# CTAGE9 (cTAGE family member 9) in Homo sapiens [A4FU28]

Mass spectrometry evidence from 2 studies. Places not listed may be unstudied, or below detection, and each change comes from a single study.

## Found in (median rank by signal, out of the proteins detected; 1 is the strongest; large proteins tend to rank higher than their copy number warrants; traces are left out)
- KCNR cells; #3500 of 8700 (1 study)
- Mast97 cells; #3700 of 8700 (1 study)
- MAST109 cells; #4000 of 8700 (1 study)
- SH-SY5Y cells; #5000 of 8700 (1 study)
- SEM cells; #4900 of 8100 (1 study)